# Hypsibius exemplaris BV898_01000 (Oxysterol-binding protein 1) [A0A1W0XCW6]

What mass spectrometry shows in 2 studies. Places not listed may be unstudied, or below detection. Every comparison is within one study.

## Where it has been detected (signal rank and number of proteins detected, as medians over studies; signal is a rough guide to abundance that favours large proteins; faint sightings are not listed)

- whole body; rank 810 of 2000 (1 study)
- whole organism; rank 1400 of 2700 (1 study)

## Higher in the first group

- whole adult Hypsibius exemplaris tardigrades; 500 Gy gamma irradiation with 18 h recovery vs untreated: 1.7-fold (n=3)